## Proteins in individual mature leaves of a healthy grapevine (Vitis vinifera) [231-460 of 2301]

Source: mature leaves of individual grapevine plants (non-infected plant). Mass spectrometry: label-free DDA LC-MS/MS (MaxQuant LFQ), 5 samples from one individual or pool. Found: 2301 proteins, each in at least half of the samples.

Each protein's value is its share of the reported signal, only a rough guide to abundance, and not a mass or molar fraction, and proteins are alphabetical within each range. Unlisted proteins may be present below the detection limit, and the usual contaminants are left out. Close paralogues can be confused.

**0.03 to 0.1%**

| gene | accession | protein |
| --- | --- | --- |
| atpE | Q0ZJ14 | ATP synthase epsilon chain, chloroplastic |
| CCD4a | U3M842 | Carotenoid cleavage dioxygenase 4a |
| Prx | D7TBK8 | Peroxiredoxin |
| PsaN | F6I0D9 | Putative photosystem I reaction center subunit N |
| PsbP2 | D7TLZ4 | PsbP-like protein 1, chloroplastic |
| SOD | A0A0F7GA82 | Superoxide dismutase |
| VITISV_012143 | A5AQ52 | Aminopeptidase |
| VITISV_030793 | A5AT54 | PsbP C-terminal domain-containing protein |
| VITISV_038784 | A5CAM0 | Photosystem I reaction center subunit psaK, chloroplastic |
| VIT_00s0194g00030 | F6HCU9 | Histidine kinase/HSP90-like ATPase domain-containing protein |
| VIT_00s0878g00020 | F6HJU7 | galactinol--sucrose galactosyltransferase |
| VIT_01s0011g02200 | A5AP38 | Glutamine synthetase |
| VIT_01s0026g00220 | F6HPN2 | aldehyde dehydrogenase (NAD(+)) |
| VIT_01s0026g01650 | F6HPF2 | Mitochondrial outer membrane protein porin of 36 kDa |
| VIT_01s0127g00060 | D7TDL2 | alpha-glucan, water dikinase |
| VIT_02s0012g01900 | D7TTS6 | NAD(P)-binding domain-containing protein |
| VIT_02s0012g02050 | F6HT52 | Plastid lipid-associated protein/fibrillin conserved domain-containing protein |
| VIT_02s0025g03270 | D7TVX4 | Uncharacterized protein |
| VIT_03s0038g02320 | F6I106 | L-ascorbate peroxidase |
| VIT_03s0038g02760 | D7U516 | Vacuolar proton pump subunit B |
| VIT_03s0063g02020 | D7TPX1 | NAD(P)-binding domain-containing protein |
| VIT_04s0079g00530 | A5BX54 | Isocitrate dehydrogenase |
| VIT_05s0062g01160 | F6I4A4 | Pectinesterase |
| VIT_05s0077g00450 | D7SYG9 | Small ribosomal subunit protein bS1c |
| VIT_06s0004g01310 | F6GUE3 | Enoyl-[acyl-carrier-protein] reductase [NADH], chloroplastic |
| VIT_07s0005g02410 | D7U2S0 | Peptidyl-prolyl cis-trans isomerase |
| VIT_08s0007g08760 | F6HKV5 | Thioredoxin reductase |
| VIT_08s0056g00810 | F6HMV2 | GrpE protein homolog |
| VIT_08s0056g01570 | F6HMN8 | 5-methyltetrahydropteroyltriglutamate--homocysteine S-methyltransferase |
| VIT_09s0018g01610 | F6HBY4 | Nuclear protein |
| VIT_11s0016g03100 | F6HGK8 | 3-hydroxyisobutyrate dehydrogenase-like 1, mitochondrial |
| VIT_11s0118g00810 | F6HCJ1 | Peptidyl-prolyl cis-trans isomerase |
| VIT_12s0034g01860 | F6H8X5 | Uncharacterized protein |
| VIT_13s0064g01080 | F6HBE1 | Thylakoid lumenal 19 kDa protein, chloroplastic |
| VIT_14s0030g02180 | F6HTR2 | NAD-dependent epimerase/dehydratase domain-containing protein |
| VIT_14s0060g00690 | F6I4V3 | ADP-ribosylation factor 2 |
| VIT_14s0066g01780 | F6HV23 | Uncharacterized protein |
| VIT_14s0081g00500 | F6HVJ1 | H15 domain-containing protein |
| VIT_17s0000g05650 | A5C347 | DUF1118 domain-containing protein |
| VIT_17s0000g09910 | D7SHD2 | CBBY-like protein |
| VIT_18s0001g07280 | F6H116 | Glucose-6-phosphate isomerase |

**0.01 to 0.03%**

| gene name | accession | protein name |
| --- | --- | --- |
| 40N03_140 | C5DB67 | Putative 2-3 biphosphoglycerate independant phosphoglycerate mutase |
| acsF | F6HQS3 | Uncharacterized protein |
| atpI | Q0ZJ32 | ATP synthase subunit a, chloroplastic |
| CCD1 | Q3T4H1 | 9,10[9,10]carotenoid cleavage dioxygenase |
| clpP | Q0ZIZ4 | ATP-dependent Clp protease proteolytic subunit |
| cpn21 | Q6B4V4 | Chloroplast chaperonin 21 |
| CSD1 | K4HPL8 | Superoxide dismutase |
| GOR | A5BV20 | Glutathione reductase (NADPH) |
| GST2 | A0T2X7 | Glutathione S-transferase |
| GSVIVT00031140001 | A7Q5X9 | Small ribosomal subunit protein eS1y |
| GV-ADH1 | Q43690 | Alcohol dehydrogenase |
| K9K3M9 | K9K3M9 | Phosphotransferase |
| L-IDH2 | D7TMY3 | Enoyl reductase (ER) domain-containing protein |
| msrA | D7U762 | Uncharacterized protein |
| petD | Q0ZIY8 | Cytochrome b6-f complex subunit 4 |
| PIP2 | Q0MX13 | Aquaporin PIP22 |
| psbH | Q0ZIZ0 | Photosystem II reaction center protein H |
| Qor | A5AS18 | NAD(P)H dehydrogenase (quinone) |
| ssuB | A5BPY3 | Uncharacterized protein |
| THI1-1 | F6H9A9 | Thiamine thiazole synthase 1, chloroplastic |
| TIL | Q38JC9 | Temperature-induced lipocalin |
| Tl1 | Q9M4G6 | Putative thaumatin-like protein |
| VITISV_003812 | A5AXI6 | 60S acidic ribosomal protein P0 |
| VITISV_005654 | A5BBY6 | 4-hydroxy-3-methylbut-2-en-1-yl diphosphate synthase (ferredoxin), chloroplastic |
| VITISV_006765 | A5BDU2 | Uncharacterized protein |
| VITISV_008818 | A5BVL7 | protein-disulfide reductase |
| VITISV_009130 | A5BTC8 | Nodulin-related protein 1 |
| VITISV_011731 | A5BL32 | S-(hydroxymethyl)glutathione dehydrogenase |
| VITISV_018440 | A5C703 | NB-ARC domain-containing protein |
| VITISV_028791 | A5BX88 | Alkyl transferase |
| VITISV_030014 | A5BGW2 | 3-oxoacyl-[acyl-carrier-protein] synthase |
| VITISV_031886 | A5ATU3 | Uncharacterized protein |
| VITISV_034303 | A5B6F8 | Pectinesterase |
| VITISV_038267 | A5C7J5 | protein disulfide-isomerase |
| VITISV_039682 | A5BA74 | PsbP C-terminal domain-containing protein |
| VITISV_039858 | A5BU35 | 60S ribosomal protein L3 |
| VITISV_042205 | A5B1L7 | Water stress and hypersensitive response domain-containing protein |
| VIT_00s0179g00300 | F6HBJ2 | MPBQ/MBSQ family SAM-binding methyltransferase profile domain-containing protein |
| VIT_00s0211g00060 | F6HCS7 | oligopeptidase A |
| VIT_00s0227g00110 | A5BEM8 | Glyoxylate/succinic semialdehyde reductase 1 |
| VIT_00s0769g00010 | D7TGC8 | Peptidylprolyl isomerase |
| VIT_00s1674g00010 | F6HWY6 | phosphoglycolate phosphatase |
| VIT_01s0010g01130 | F6HGH4 | 6-phosphogluconate dehydrogenase, decarboxylating |
| VIT_01s0011g01960 | D7T9I6 | Proteasome subunit alpha type |
| VIT_01s0011g04500 | F6HFK9 | FAD-binding FR-type domain-containing protein |
| VIT_01s0011g05860 | F6HFC9 | aspartate-semialdehyde dehydrogenase |
| VIT_01s0026g01640 | D7TNE5 | Band 7 domain-containing protein |
| VIT_01s0026g01720 | D7TND7 | Single-stranded DNA-binding protein WHY1, chloroplastic |
| VIT_01s0146g00310 | F6I1P0 | Pyruvate dehydrogenase E1 component subunit beta |
| VIT_01s0150g00190 | D7TFJ4 | Uncharacterized protein |
| VIT_02s0012g01120 | D7TTY4 | Glycine cleavage system H protein |
| VIT_02s0025g00340 | D7TV61 | monodehydroascorbate reductase (NADH) |
| VIT_02s0025g01500 | A5BVN4 | Nucleoside diphosphate kinase |
| VIT_02s0154g00040 | D7TN08 | Thylakoid lumenal protein TL20.3, chloroplastic |
| VIT_03s0038g02070 | F6I117 | AIG1-type G domain-containing protein |
| VIT_03s0038g03250 | D7U4X3 | NmrA-like domain-containing protein |
| VIT_03s0038g03270 | D7U4X1 | non-specific serine/threonine protein kinase |
| VIT_03s0088g01290 | F6HBJ7 | inorganic diphosphatase |
| VIT_03s0091g00160 | D7SXW6 | Basic secretory protease |
| VIT_03s0180g00130 | F6I5Y5 | D-3-phosphoglycerate dehydrogenase |
| VIT_04s0008g02560 | D7SU25 | Protein kinase domain-containing protein |
| VIT_04s0008g02830 | D7SU50 | L-arabinokinase |
| VIT_04s0008g03600 | D7SUC0 | Tocopherol cyclase, chloroplastic |
| VIT_04s0008g05330 | F6H316 | RNA helicase |
| VIT_04s0008g06780 | F6H344 | Glutathione peroxidase |
| VIT_04s0023g01650 | D7SPF1 | Succinate dehydrogenase [ubiquinone] flavoprotein subunit, mitochondrial |
| VIT_04s0079g00600 | D7TA34 | Glutamate decarboxylase |
| VIT_05s0020g02240 | D7T6M3 | At4g15545-like C-terminal domain-containing protein |
| VIT_05s0020g02540 | D7T6Q0 | Dienelactone hydrolase domain-containing protein |
| VIT_05s0020g02770 | F6HDM0 | DUF3700 domain-containing protein |
| VIT_05s0020g02850 | D7T6T0 | Type II peroxiredoxin F |
| VIT_05s0020g03170 | F6HDN6 | Lipoxygenase |
| VIT_05s0029g00310 | F6GWF3 | Serine hydroxymethyltransferase |
| VIT_05s0029g00330 | A5C5K3 | Adenosylhomocysteinase |
| VIT_05s0049g01130 | D7SZH4 | NADP-dependent oxidoreductase domain-containing protein |
| VIT_05s0077g01570 | F6H6U6 | Bet v I/Major latex protein domain-containing protein |
| VIT_05s0077g02020 | F6H6W4 | soluble epoxide hydrolase |
| VIT_05s0077g02140 | F6H6Y0 | Uncharacterized protein |
| VIT_05s0094g00100 | D7T2A7 | Peptidylprolyl isomerase |
| VIT_05s0094g01120 | A5BKL3 | 2-alkenal reductase [NAD(P)(+)] |
| VIT_06s0004g01910 | F6GU55 | Uncharacterized protein |
| VIT_06s0004g03890 | A5B4J3 | Histone H4 |
| VIT_06s0004g06020 | D7SK33 | Alpha-1,4 glucan phosphorylase |
| VIT_06s0004g06640 | F6GUR4 | pyridoxal 5'-phosphate synthase (glutamine hydrolyzing) |
| VIT_06s0004g07060 | F6GUM1 | E1 ubiquitin-activating enzyme |
| VIT_06s0009g02020 | F6HAG6 | Tubulin beta chain |
| VIT_06s0009g02410 | F6HAD6 | Elongation factor 1-beta 1 |
| VIT_06s0061g01340 | F6GW48 | 2-carboxy-D-arabinitol-1-phosphatase |
| VIT_06s0080g00940 | F6HHD4 | cyanoalanine nitrilase |
| VIT_07s0005g00180 | F6HZ35 | AIG1-type G domain-containing protein |
| VIT_07s0005g00290 | F6HZ39 | UspA domain-containing protein |
| VIT_07s0005g01530 | D7U2J1 | ATP-dependent Clp protease proteolytic subunit |
| VIT_07s0005g03640 | D7U318 | Dolichyl-diphosphooligosaccharide--protein glycosyltransferase subunit 2 |
| VIT_07s0005g03790 | A5BF93 | Succinate--CoA ligase |
| VIT_07s0104g00420 | D7TPC0 | Dienelactone hydrolase domain-containing protein |
| VIT_07s0141g00710 | F6GXM7 | 40S ribosomal protein S15 |
| VIT_08s0007g03250 | D7TJ75 | GST N-terminal domain-containing protein |
| VIT_08s0007g04170 | D7TIZ5 | Pyruvate kinase |
| VIT_08s0007g07220 | F6HLE8 | Small ribosomal subunit protein uS7 domain-containing protein |
| VIT_08s0007g07470 | D7TI59 | Uncharacterized protein |
| VIT_08s0007g08690 | D7THV1 | HP domain-containing protein |
| VIT_08s0032g00910 | F6I3P9 | FAS1 domain-containing protein |
| VIT_08s0040g00410 | A5AXI5 | Proteasome subunit alpha type |
| VIT_08s0040g01700 | D7TQM9 | Isocitrate dehydrogenase |
| VIT_08s0040g01870 | A5C1K6 | 60S ribosomal protein L12 |
| VIT_08s0058g00390 | F6GXU1 | 40S ribosomal protein S4 |
| VIT_08s0058g00570 | D7SR57 | Macrophage migration inhibitory factor-like |
| VIT_09s0002g01310 | F6HXW8 | Cupin type-1 domain-containing protein |
| VIT_09s0002g01460 | D7TZU1 | 30S ribosomal protein S3, chloroplastic |
| VIT_09s0002g01620 | F6HXY7 | Uncharacterized protein |
| VIT_09s0002g02340 | F6HY26 | Glyoxylate/succinic semialdehyde reductase 2, chloroplastic |
| VIT_09s0002g04330 | D7U0I2 | Small ribosomal subunit protein uS17c |
| VIT_09s0002g05180 | F6HX45 | Cysteine-rich transmembrane domain-containing protein |
| VIT_09s0002g05600 | F6HX69 | ABC transporter domain-containing protein |
| VIT_09s0002g05940 | F6HX89 | GTP-binding nuclear protein |
| VIT_09s0002g07500 | D7U166 | AB hydrolase-1 domain-containing protein |
| VIT_09s0054g00890 | D7SS06 | V-type proton ATPase catalytic subunit A |
| VIT_10s0003g01360 | F6HMA2 | Oryzain alpha chain |
| VIT_10s0003g01520 | F6HMA9 | 60S ribosomal protein L11 |
| VIT_10s0003g03180 | D7TK38 | Phospho-N-acetylmuramoyl-pentapeptide-transferase-like |
| VIT_10s0003g05320 | F6HLZ6 | Tubulin beta chain |
| VIT_10s0071g01160 | A5B8T4 | Ferredoxin-thioredoxin reductase, variable chain |
| VIT_10s0116g00940 | E0CVN9 | Calcium permeable stress-gated cation channel 1 |
| VIT_10s0116g01480 | F6H7I5 | dihydrolipoyllysine-residue succinyltransferase |
| VIT_11s0016g00900 | D7TCD6 | aldehyde dehydrogenase (NAD(+)) |
| VIT_11s0016g01340 | F6HGP8 | Stress-response A/B barrel domain-containing protein |
| VIT_11s0016g03440 | D7TBJ2 | lactoylglutathione lyase |
| VIT_11s0052g01030 | D7SQ96 | Mitochondrial outer membrane protein porin 6 |
| VIT_11s0149g00380 | F6HCL5 | GH18 domain-containing protein |
| VIT_12s0028g01250 | F6H561 | ATP-dependent Clp protease proteolytic subunit |
| VIT_12s0028g02180 | A5AH72 | phosphoenolpyruvate carboxylase |
| VIT_12s0028g03380 | F6H5F0 | ADP/ATP translocase |
| VIT_13s0019g00510 | F6HN88 | 2-oxoglutarate dehydrogenase, mitochondrial |
| VIT_13s0019g02090 | D7TLP9 | Thylakoid lumenal 15 kDa protein 1, chloroplastic |
| VIT_13s0019g04480 | F6HNF4 | Adenosine kinase |
| VIT_13s0064g00170 | F6HBE6 | Ribosomal protein |
| VIT_13s0064g00970 | D7T300 | ATP synthase subunit O, mitochondrial |
| VIT_13s0064g01430 | D7T2W3 | Small ribosomal subunit protein cS22 |
| VIT_13s0067g00270 | F6HC03 | 60S acidic ribosomal protein P0 |
| VIT_13s0067g00710 | D7UCZ6 | Nascent polypeptide-associated complex subunit alpha-like protein |
| VIT_13s0156g00180 | D7TNT9 | Citrate synthase |
| VIT_14s0006g00350 | D7TSJ8 | Glutamine synthetase |
| VIT_14s0006g00630 | F6HSH9 | GST N-terminal domain-containing protein |
| VIT_14s0006g02020 | F6HSN0 | NADH dehydrogenase [ubiquinone] iron-sulfur protein 1, mitochondrial |
| VIT_14s0060g00850 | D7UA58 | PsbP C-terminal domain-containing protein |
| VIT_14s0060g02360 | A5B8T6 | Histone H2A |
| VIT_14s0060g02430 | F6I4K9 | PsbP C-terminal domain-containing protein |
| VIT_14s0066g00050 | F6HV85 | Protein SIEVE ELEMENT OCCLUSION B |
| VIT_14s0066g00120 | F6HUS6 | Protein SIEVE ELEMENT OCCLUSION B |
| VIT_14s0066g00960 | A5B8K3 | Glutaredoxin |
| VIT_14s0066g01110 | F6HUY7 | 50S ribosomal protein L12, chloroplastic |
| VIT_14s0108g01160 | F6H5V8 | Pro-resilin |
| VIT_15s0021g00500 | D7SM51 | Malic enzyme |
| VIT_15s0024g00390 | F6I5H4 | Large ribosomal subunit protein uL3c |
| VIT_15s0045g00630 | F6I1E7 | Small ribosomal subunit protein uS15c |
| VIT_15s0046g01470 | F6I696 | Cyanobacterial aminoacyl-tRNA synthetase CAAD domain-containing protein |
| VIT_15s0046g03670 | D7UC26 | Malic enzyme |
| VIT_16s0022g00670 | F6HAU0 | Beta-fructofuranosidase |
| VIT_16s0022g02320 | D7T1T9 | phosphoglucomutase (alpha-D-glucose-1,6-bisphosphate-dependent) |
| VIT_16s0050g00490 | F6H6M8 | Tripeptidyl-peptidase 2 |
| VIT_16s0098g01540 | E0CV77 | Thylakoid lumenal 17.4 kDa protein, chloroplastic |
| VIT_17s0000g00900 | A5BEM6 | glutamate-1-semialdehyde 2,1-aminomutase |
| VIT_17s0000g01540 | D7SGX1 | Translation elongation factor EF1B beta/delta subunit guanine nucleotide exchange domain-containing protein |
| VIT_17s0000g02750 | A5BV59 | Uncharacterized protein |
| VIT_17s0000g04270 | D7SIU1 | PPIase cyclophilin-type domain-containing protein |
| VIT_17s0000g05250 | F6GTD1 | Uncharacterized protein |
| VIT_17s0000g05540 | D7SIH5 | Plasma membrane ATPase |
| VIT_17s0000g06270 | F6GT74 | malate dehydrogenase |
| VIT_17s0000g06670 | A5B605 | Eukaryotic translation initiation factor 5A |
| VIT_17s0000g07300 | D7SI12 | ATP synthase subunit gamma |
| VIT_17s0053g00120 | D7TXP9 | Succinate--CoA ligase |
| VIT_18s0001g00690 | A5AJY2 | glutathione transferase |
| VIT_18s0001g00820 | F6H0D6 | Thioredoxin domain-containing protein |
| VIT_18s0001g02050 | F6H0J2 | Protein TolB |
| VIT_18s0001g02470 | F6H0K6 | L-ascorbate peroxidase |
| VIT_18s0001g06720 | A5C791 | Rieske domain-containing protein |
| VIT_18s0001g08250 | A5BZF5 | Tubulin alpha chain |
| VIT_18s0001g08270 | E0CNV4 | Amino acid transporter transmembrane domain-containing protein |
| VIT_18s0001g10330 | F6H1C2 | Subtilisin-like protease SBT1.9 |
| VIT_18s0001g11140 | F6H1E0 | Peptidase S9 prolyl oligopeptidase catalytic domain-containing protein |
| VIT_18s0001g12730 | A5C3G7 | Gamma carbonic anhydrase 1, mitochondrial |
| VIT_18s0041g01900 | F6I455 | Elongation factor 1-gamma |
| VIT_18s0089g01420 | D7SMS2 | AB hydrolase-1 domain-containing protein |
| VIT_19s0014g00070 | F6H2J4 | all-trans-nonaprenyl-diphosphate synthase [geranylgeranyl-diphosphatespecific] |
| VIT_19s0014g01640 | E0CSB6 | Malate dehydrogenase |
| VIT_19s0085g00880 | F6H9T6 | Succinate-semialdehyde dehydrogenase |
| VIT_19s0090g01570 | F6HEM1 | 40S ribosomal protein S8 |
| VIT_19s0140g00210 | F6HRG1 | Heme-binding protein 2 |
| ZEP | Q5SGC9 | Zeaxanthin epoxidase, chloroplastic |